== PF3D7_0935400 Gametocyte development protein 1 in Plasmodium falciparum [Q8I2G6] ==

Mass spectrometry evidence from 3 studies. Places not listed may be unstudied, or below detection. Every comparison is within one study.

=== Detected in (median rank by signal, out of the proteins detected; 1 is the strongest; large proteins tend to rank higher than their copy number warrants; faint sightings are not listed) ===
asexual blood stage (Plasmodium falciparum with Homo sapiens): rank 2600 of 5900 (1 study)
gametocytes: rank 2600 of 4300 (1 study)

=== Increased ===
Plasmodium falciparum parasites in cultured human red blood cells, whole cell lysate; GID2 knockout vs wild type: 2.1× (n=5)
asexual blood-stage Plasmodium falciparum 3D7 RBX1-HA DiCre parasites; rapamycin-induced RBX1 knockout vs DMSO, harvested at 44 h: 4.9× (n=5)
Plasmodium falciparum gametocytes in cultured human red blood cells; GD1 knockout vs wild type, day 3: 1.9× (n=5)
Plasmodium falciparum gametocytes in cultured human red blood cells; GD1 knockout vs wild type, day 5: 1.5× (n=5)